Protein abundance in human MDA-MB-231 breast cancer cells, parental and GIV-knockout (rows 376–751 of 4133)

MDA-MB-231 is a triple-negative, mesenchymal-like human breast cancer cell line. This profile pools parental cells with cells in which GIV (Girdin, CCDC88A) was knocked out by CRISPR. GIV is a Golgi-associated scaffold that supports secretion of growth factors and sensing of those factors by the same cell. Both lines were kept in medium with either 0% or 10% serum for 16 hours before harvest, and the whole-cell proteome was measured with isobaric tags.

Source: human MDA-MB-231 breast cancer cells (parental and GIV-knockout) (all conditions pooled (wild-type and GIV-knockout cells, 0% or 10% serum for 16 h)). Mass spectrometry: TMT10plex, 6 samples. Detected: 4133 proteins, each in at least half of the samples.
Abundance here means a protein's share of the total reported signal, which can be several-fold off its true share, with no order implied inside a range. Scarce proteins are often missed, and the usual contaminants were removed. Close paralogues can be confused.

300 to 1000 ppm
- ABCE1, ATP-binding cassette sub-family E member 1
- ABCF1, ATP-binding cassette sub-family F member 1
- ACADM, Medium-chain specific acyl-CoA dehydrogenase, mitochondrial
- ACO1, Cytoplasmic aconitate hydratase
- ACOT9, Acyl-coenzyme A thioesterase 9, mitochondrial
- ACSL3, Long-chain-fatty-acid--CoA ligase 3
- ACSL4, Long-chain-fatty-acid--CoA ligase 4
- ACTR2, Actin-related protein 2
- ACTR3, Actin-related protein 3
- ADAR, Double-stranded RNA-specific adenosine deaminase
- ADGRE5, Adhesion G protein-coupled receptor E5
- ADH5, Alcohol dehydrogenase class-3
- AGPS, Alkyldihydroxyacetonephosphate synthase, peroxisomal
- AIFM1, Apoptosis-inducing factor 1, mitochondrial
- AIMP1, Aminoacyl tRNA synthase complex-interacting multifunctional protein 1
- AKR1B1, Aldo-keto reductase family 1 member B1
- ALCAM, CD166 antigen
- ALDH1B1, Aldehyde dehydrogenase X, mitochondrial
- ALDH2, Aldehyde dehydrogenase, mitochondrial
- ALDH7A1, Alpha-aminoadipic semialdehyde dehydrogenase
- ALDH9A1, 4-trimethylaminobutyraldehyde dehydrogenase
- ANP32A, Acidic leucine-rich nuclear phosphoprotein 32 family member A
- ANP32B, Acidic leucine-rich nuclear phosphoprotein 32 family member B
- ANXA11, Annexin A11
- APEX1, DNA repair nuclease/redox regulator APEX1
- API5, Apoptosis inhibitor 5
- APLP2, Amyloid beta precursor like protein 2
- APMAP, Adipocyte plasma membrane-associated protein
- ASNS, Asparagine synthetase [glutamine-hydrolyzing]
- ASPH, Aspartyl/asparaginyl beta-hydroxylase
- ATIC, Bifunctional purine biosynthesis protein ATIC
- ATL3, Atlastin-3
- ATP1B1, Sodium/potassium-transporting ATPase subunit beta-1
- BRIX1, Ribosome biogenesis protein BRX1 homolog
- BZW1, eIF5-mimic protein 2
- CAD, Aspartate carbamoyltransferase
- CAND1, Cullin-associated NEDD8-dissociated protein 1
- CAPG, Macrophage-capping protein
- CAPN2, Calpain-2 catalytic subunit
- CAPRIN1, Caprin-1
- CAPZB, F-actin-capping protein subunit beta
- CBX1, Chromobox protein homolog 1
- CBX5, Chromobox protein homolog 5
- CCAR2, Cell cycle and apoptosis regulator protein 2
- CCDC47, PAT complex subunit CCDC47
- CCDC86, Coiled-coil domain-containing protein 86
- CDC37, Hsp90 co-chaperone Cdc37
- CDC5L, Cell division cycle 5-like protein
- CDK1, Cell division cycle 2 G1 to S and G2 to M isoform CRA_a
- CDV3, Protein CDV3 homolog
- CHCHD3, MICOS complex subunit MIC19
- CKAP5, Cytoskeleton-associated protein 5
- CLTB, Clathrin light chain B
- CNN3, Calponin-3
- CNP, 2',3'-cyclic-nucleotide 3'-phosphodiesterase
- COPB2, Coatomer subunit beta'
- COPG1, Coatomer subunit gamma-1
- COTL1, Coactosin-like protein
- CPD, Carboxypeptidase D
- CPNE1, Copine-1
- CPNE3, Copine-3
- CPSF6, Cleavage and polyadenylation specificity factor subunit 6
- CRYZ, Quinone oxidoreductase
- CTNNA1, Catenin alpha-1
- CTTN, Src substrate cortactin
- CYB5R3, NADH-cytochrome b5 reductase 3
- CYCS, Cytochrome c
- DCTN2, Dynactin subunit 2
- DDOST, Dolichyl-diphosphooligosaccharide--protein glycosyltransferase 48 kDa subunit
- DDX1, ATP-dependent RNA helicase DDX1
- DDX17, RNA helicase
- DDX18, ATP-dependent RNA helicase DDX18
- DDX23, Probable ATP-dependent RNA helicase DDX23
- DDX24, RNA helicase
- DIAPH1, Protein diaphanous homolog 1
- DKC1, H/ACA ribonucleoprotein complex subunit DKC1
- DNAJA1, DnaJ homolog subfamily A member 1
- DNAJB1, DnaJ homolog subfamily B member 1
- DNAJB11, DnaJ homolog subfamily B member 11
- DNAJC3, DnaJ homolog subfamily C member 3
- DNAJC8, DnaJ homolog subfamily C member 8
- DPM1, Dolichol-phosphate mannosyltransferase subunit 1
- DPYSL2, Dihydropyrimidinase-related protein 2
- DSP, Desmoplakin
- DYNC1LI1, Cytoplasmic dynein 1 light intermediate chain 1
- ECPAS, Proteasome adapter and scaffold protein ECM29
- EEA1, Early endosome antigen 1
- EHD2, EH domain-containing protein 2
- EIF3B, Eukaryotic translation initiation factor 3 subunit B
- EIF3D, Eukaryotic translation initiation factor 3 subunit D
- EIF3G, Eukaryotic translation initiation factor 3 subunit G
- EIF3J, Eukaryotic translation initiation factor 3 subunit J
- EIF3L, Eukaryotic translation initiation factor 3 subunit L
- EIF5, Eukaryotic translation initiation factor 5
- ELAVL1, ELAV-like protein 1
- ELOB, Elongin-B
- EPB41L2, Band 4.1-like protein 2
- EPHA2, Ephrin type-A receptor 2
- EPPK1, Epiplakin
- ERP44, Endoplasmic reticulum resident protein 44
- ESYT1, Extended synaptotagmin-1
- ETF1, Eukaryotic peptide chain release factor subunit 1
- ETFA, Electron transfer flavoprotein subunit alpha, mitochondrial
- FAM50A, Protein FAM50A
- FEN1, Flap endonuclease 1
- FKBP3, Peptidyl-prolyl cis-trans isomerase FKBP3
- FSCN1, Fascin
- G3BP1, Ras GTPase-activating protein-binding protein 1
- G6PD, Glucose-6-phosphate 1-dehydrogenase
- GART, Trifunctional purine biosynthetic protein adenosine-3
- GLO1, Lactoylglutathione lyase
- GNL3, Guanine nucleotide-binding protein-like 3
- GPD2, Glycerol-3-phosphate dehydrogenase, mitochondrial
- GRPEL1, GrpE protein homolog 1, mitochondrial
- GSTO1, Glutathione S-transferase omega-1
- GTPBP4, GTP-binding protein 4
- HDGF, Hepatoma-derived growth factor
- HK2, Hexokinase-2
- HMGN1, Non-histone chromosomal protein HMG-14
- HNRNPH1, Heterogeneous nuclear ribonucleoprotein H
- HSDL2, Hydroxysteroid dehydrogenase-like protein 2
- HUWE1, E3 ubiquitin-protein ligase HUWE1
- IARS2, Isoleucine--tRNA ligase, mitochondrial
- IDH1, Isocitrate dehydrogenase [NADP] cytoplasmic
- IDH2, Isocitrate dehydrogenase [NADP], mitochondrial
- IDH3A, Isocitrate dehydrogenase [NAD] subunit alpha, mitochondrial
- IDH3B, Isocitrate dehydrogenase [NAD] subunit beta, mitochondrial
- IFI16, Gamma-interferon-inducible protein 16
- IGF2R, Cation-independent mannose-6-phosphate receptor
- IK, Protein Red
- ITGA2, Integrin alpha-2
- ITGA6, Integrin alpha-6
- ITPR3, Inositol 1,4,5-trisphosphate-gated calcium channel ITPR3
- KARS1, Lysine--tRNA ligase
- KHDRBS1, KH domain-containing, RNA-binding, signal transduction-associated protein 1
- KIF5B, Kinesin-1 heavy chain
- KPNA2, Importin subunit alpha
- LARS1, Leucyl-tRNA synthetase
- LETM1, Mitochondrial proton/calcium exchanger protein
- LGALS3BP, Galectin-3-binding protein
- LIMA1, LIM domain and actin-binding protein 1
- LMNA, Prelamin-A/C
- LRPAP1, Alpha-2-macroglobulin receptor-associated protein
- LRRC59, Leucine-rich repeat-containing protein 59
- LYAR, Cell growth-regulating nucleolar protein
- MAPRE1, Microtubule-associated protein RP/EB family member 1
- MARS1, Methionine--tRNA ligase, cytoplasmic
- MAT2A, S-adenosylmethionine synthase isoform type-2
- MCM3, DNA replication licensing factor MCM3
- MCM5, DNA replication licensing factor MCM5
- MCM6, DNA replication licensing factor MCM6
- MRPS22, Small ribosomal subunit protein mS22
- MRPS9, Small ribosomal subunit protein uS9m
- MTA2, Metastasis-associated protein MTA2
- MTDH, Protein LYRIC
- MTHFD1L, Formyltetrahydrofolate synthetase
- MTHFD2, Methenyltetrahydrofolate cyclohydrolase
- MVP, Major vault protein
- MYDGF, Myeloid-derived growth factor
- MYH10, Myosin-10
- MYO1B, Unconventional myosin-Ib
- MYO1C, Unconventional myosin-Ic
- MYO6, Unconventional myosin-VI
- NANS, N-acetylneuraminate-9-phosphate synthase
- NAP1L1, Nucleosome assembly protein 1-like 1
- NASP, Nuclear autoantigenic sperm protein
- NAT10, RNA cytidine acetyltransferase
- NCEH1, Neutral cholesterol ester hydrolase 1
- NIBAN2, Protein Niban 2
- NOP58, Nucleolar protein 58
- NSF, Vesicle-fusing ATPase
- NSUN2, RNA cytosine C(5)-methyltransferase NSUN2
- NUCB1, Nucleobindin-1
- NUCB2, Nucleobindin-2
- NUP153, Nuclear pore complex protein Nup153
- NUP93, Nuclear pore complex protein Nup93
- NUP98, Nuclear pore complex protein Nup98-Nup96
- P4HB, Protein disulfide-isomerase
- PAFAH1B1, Platelet-activating factor acetylhydrolase IB subunit beta
- PAICS, Bifunctional phosphoribosylaminoimidazole carboxylase/phosphoribosylaminoimidazole succinocarboxamide synthetase
- PC, Pyruvate carboxylase, mitochondrial
- PCBP1, Poly(rC)-binding protein 1
- PCK2, Phosphoenolpyruvate carboxykinase [GTP], mitochondrial
- PCMT1, Protein-L-isoaspartate(D-aspartate) O-methyltransferase
- PCYOX1, Prenylcysteine oxidase 1
- PDAP1, 28 kDa heat- and acid-stable phosphoprotein
- PDLIM5, PDZ and LIM domain protein 5
- PFKP, ATP-dependent 6-phosphofructokinase, platelet type
- PGD, 6-phosphogluconate dehydrogenase, decarboxylating
- PGRMC1, Membrane-associated progesterone receptor component 1
- PITRM1, Pitrilysin metalloproteinase 1
- PLIN3, Perilipin-3
- PLOD1, Procollagen-lysine,2-oxoglutarate 5-dioxygenase 1
- PPIF, Peptidyl-prolyl cis-trans isomerase F, mitochondrial
- PPP1R12A, Protein phosphatase 1 regulatory subunit 12A
- PRDX4, Peroxiredoxin-4
- PRPF40A, Pre-mRNA-processing factor 40 homolog A
- PSAT1, Phosphoserine aminotransferase
- PSMA1, Proteasome subunit alpha type-1
- PSMA3, Proteasome subunit alpha type-3
- PSMA4, Proteasome subunit alpha type-4
- PSMA7, Proteasome subunit alpha type-7
- PSMC3, 26S proteasome regulatory subunit 6A
- PSMC6, 26S proteasome regulatory subunit 10B
- PSMD1, 26S proteasome non-ATPase regulatory subunit 1
- PSMD3, 26S proteasome non-ATPase regulatory subunit 3
- PTBP1, Polypyrimidine tract-binding protein 1
- PTGES3, Prostaglandin E synthase 3
- PTPN1, Tyrosine-protein phosphatase non-receptor type 1
- PYGB, Glycogen phosphorylase, brain form
- PYGL, Glycogen phosphorylase, liver form
- QARS1, Glutamine--tRNA ligase
- RAB2A, Ras-related protein Rab-2A
- RAB7A, Ras-related protein Rab-7a
- RAD21, Double-strand-break repair protein rad21 homolog
- RAD23B, UV excision repair protein RAD23 homolog B
- RAD50, DNA repair protein RAD50
- RANBP1, Ran-specific GTPase-activating protein
- RANBP2, E3 SUMO-protein ligase RanBP2
- RANGAP1, Ran GTPase-activating protein 1
- RBM28, RNA-binding protein 28
- RCC1, Regulator of chromosome condensation
- RDX, Radixin
- RNH1, Ribonuclease inhibitor
- RPA1, Replication protein A 70 kDa DNA-binding subunit
- RPL12, Large ribosomal subunit protein uL11
- RPL13, Large ribosomal subunit protein eL13
- RPL13A, 60S ribosomal protein L13a
- RPL14, Large ribosomal subunit protein eL14
- RPL15, Large ribosomal subunit protein eL15
- RPL18, Large ribosomal subunit protein eL18
- RPL18A, Large ribosomal subunit protein eL20
- RPL22, Large ribosomal subunit protein eL22
- RPL23A, Large ribosomal subunit protein uL23
- RPL26, Large ribosomal subunit protein uL24
- RPL27A, Large ribosomal subunit protein uL15
- RPL30, Large ribosomal subunit protein eL30
- RPL31, Large ribosomal subunit protein eL31
- RPL32, 60S ribosomal protein L32
- RPL34, Large ribosomal subunit protein eL34
- RPL37A, Large ribosomal subunit protein eL43
- RPLP0, Large ribosomal subunit protein uL10
- RPS12, Small ribosomal subunit protein eS12
- RPS13, Small ribosomal subunit protein uS15
- RPS15, 40S ribosomal protein S15
- RPS16, 40S ribosomal protein S16
- RPS18, Small ribosomal subunit protein uS13
- RPS20, Small ribosomal subunit protein uS10
- RTCB, RNA-splicing ligase RtcB homolog
- RUVBL1, RuvB-like 1
- SAFB, Scaffold attachment factor B1
- SARNP, SAP domain-containing ribonucleoprotein
- SARS1, Serine--tRNA ligase, cytoplasmic
- SART1, U4/U6.U5 tri-snRNP-associated protein 1
- SEPTIN2, Septin-2
- SERPINE1, Plasminogen activator inhibitor 1
- SF3B3, Splicing factor 3B subunit 3
- SKP1, S-phase kinase-associated protein 1
- SLC25A11, Mitochondrial 2-oxoglutarate/malate carrier protein
- SLC25A13, Electrogenic aspartate/glutamate antiporter SLC25A13, mitochondrial
- SMC2, Structural maintenance of chromosomes protein 2
- SMU1, WD40 repeat-containing protein SMU1
- SON, Protein SON
- SRP54, Signal recognition particle subunit SRP54
- SRPRA, Signal recognition particle receptor subunit alpha
- SSR1, Translocon-associated protein subunit alpha
- ST13, Hsc70-interacting protein
- STRAP, Serine-threonine kinase receptor-associated protein
- SUB1, Activated RNA polymerase II transcriptional coactivator p15
- SUCLG1, Succinate--CoA ligase [ADP/GDP-forming] subunit alpha, mitochondrial
- SUCLG2, Succinate--CoA ligase [GDP-forming] subunit beta, mitochondrial
- TAGLN2, Transgelin-2
- TALDO1, Transaldolase
- TCERG1, Transcription elongation regulator 1
- TFAM, Transcription factor A, mitochondrial
- TJP2, Tight junction protein 2
- TMPO, Lamina-associated polypeptide 2, isoform alpha
- TOMM40, Mitochondrial import receptor subunit TOM40 homolog
- TPT1, Translationally-controlled tumor protein
- TRA2A, Transformer-2 protein homolog alpha
- TRIM28, Transcription intermediary factor 1-beta
- TRMT10C, tRNA methyltransferase 10 homolog C
- TXNRD1, Thioredoxin-disulfide reductase
- UBAP2L, Ubiquitin-associated protein 2-like
- UBTF, Nucleolar transcription factor 1
- UGGT1, UDP-glucose:glycoprotein glucosyltransferase 1
- UGP2, UTP--glucose-1-phosphate uridylyltransferase
- UPF1, Regulator of nonsense transcripts 1
- UQCRC1, Cytochrome b-c1 complex subunit 1, mitochondrial
- USP5, Ubiquitin carboxyl-terminal hydrolase 5
- UTP14A, U3 small nucleolar RNA-associated protein 14 homolog A
- VRK1, Serine/threonine-protein kinase VRK1
- WBP11, WW domain-binding protein 11
- XRN2, 5'-3' exoribonuclease 2
- YLPM1, YLP motif-containing protein 1
- ZC3H18, Zinc finger CCCH domain-containing protein 18

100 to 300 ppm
- ABHD10, Palmitoyl-protein thioesterase ABHD10, mitochondrial
- ACAA2, 3-ketoacyl-CoA thiolase mitochondrial
- ACIN1, Apoptotic chromatin condensation inducer in the nucleus
- ACOT7, Cytosolic acyl coenzyme A thioester hydrolase
- AK3, GTP:AMP phosphotransferase AK3, mitochondrial
- ANXA4, Annexin
- AP2B1, AP-2 complex subunit beta
- APP, Amyloid-beta precursor protein
- ATP5PO, ATP synthase peripheral stalk subunit OSCP, mitochondrial
- CARS1, Cysteine--tRNA ligase, cytoplasmic
- CAV1, Caveolin-1
- CPOX, Oxygen-dependent coproporphyrinogen-III oxidase, mitochondrial
- CPSF7, Cleavage and polyadenylation-specificity factor subunit 7
- CRTAP, Cartilage-associated protein
- CSRP1, Cysteine and glycine-rich protein 1
- DDX47, Probable ATP-dependent RNA helicase DDX47
- DHX30, RNA helicase
- DNAJA3, DnaJ homolog subfamily A member 3, mitochondrial
- DNM1L, Dynamin-1-like protein
- DPP3, Dipeptidyl peptidase 3
- DTYMK, Thymidylate kinase
- EGFR, Epidermal growth factor receptor
- EIF1AX, Eukaryotic translation initiation factor 1A, X-chromosomal
- EIF3H, Eukaryotic translation initiation factor 3 subunit H
- EWSR1, RNA-binding protein EWS
- FXR1, RNA-binding protein FXR1
- GANAB, Neutral alpha-glucosidase AB
- GLOD4, Glyoxalase domain-containing protein 4
- GLRX3, Glutaredoxin-3
- GMPS, GMP synthase [glutamine-hydrolyzing]
- GNL2, Nucleolar GTP-binding protein 2
- GOT1, Aspartate aminotransferase, cytoplasmic
- GSPT1, Eukaryotic peptide chain release factor GTP-binding subunit ERF3A
- HMGB2, High mobility group protein B2
- ITGB4, Integrin beta-4
- LMAN2, Vesicular integral-membrane protein VIP36
- LTA4H, Leukotriene A-4 hydrolase
- MAGED2, Melanoma-associated antigen D2
- MCM4, DNA replication licensing factor MCM4
- MCM7, DNA replication licensing factor MCM7
- MPHOSPH10, U3 small nucleolar ribonucleoprotein protein MPP10
- MRTO4, mRNA turnover protein 4 homolog
- MT-CO2, Cytochrome c oxidase subunit 2
- NDUFS1, NADH-ubiquinone oxidoreductase 75 kDa subunit, mitochondrial
- NDUFS3, NADH dehydrogenase [ubiquinone] iron-sulfur protein 3, mitochondrial
- NFU1, NFU1 iron-sulfur cluster scaffold homolog, mitochondrial
- NIFK, MKI67 FHA domain-interacting nucleolar phosphoprotein
- PDHX, Pyruvate dehydrogenase protein X component, mitochondrial
- PDLIM1, PDZ and LIM domain protein 1
- PLOD3, Multifunctional procollagen lysine hydroxylase and glycosyltransferase LH3
- PLXNB2, Plexin-B2
- PNPT1, Polyribonucleotide nucleotidyltransferase 1, mitochondrial
- PRKAR1A, cAMP-dependent protein kinase type I-alpha regulatory subunit
- PRKAR2A, cAMP-dependent protein kinase type II-alpha regulatory subunit
- PRPF3, U4/U6 small nuclear ribonucleoprotein Prp3
- PRPF6, Pre-mRNA-processing factor 6
- PSAP, Prosaposin
- PSMA6, Proteasome subunit alpha type-6
- PSMD11, 26S proteasome non-ATPase regulatory subunit 11
- PSMD7, 26S proteasome non-ATPase regulatory subunit 7
- PYCR1, Pyrroline-5-carboxylate reductase 1, mitochondrial
- RBM17, Splicing factor 45
- RPL24, 60S ribosomal protein L24
- RPS14, 40S ribosomal protein S14
- S100A10, Protein S100-A10
- SEPTIN9, Septin-9
- SLTM, SAFB-like transcription modulator
- SMARCA5, SWI/SNF-related matrix-associated actin-dependent regulator of chromatin subfamily A member 5
- SMC4, Structural maintenance of chromosomes protein 4
- SRP72, Signal recognition particle subunit SRP72
- SRSF6, Serine/arginine-rich-splicing factor 6
- TACC1, Transforming acidic coiled-coil-containing protein 1
- TBRG4, FAST kinase domain-containing protein 4
- TMED10, Transmembrane emp24 domain-containing protein 10
- TMOD3, Tropomodulin-3
- TPX2, Targeting protein for Xklp2
- U2AF1, Splicing factor U2AF 35 kDa subunit
- U2AF2, Splicing factor U2AF 65 kDa subunit
- WARS1, Tryptophan--tRNA ligase, cytoplasmic
- YWHAQ, 14-3-3 protein theta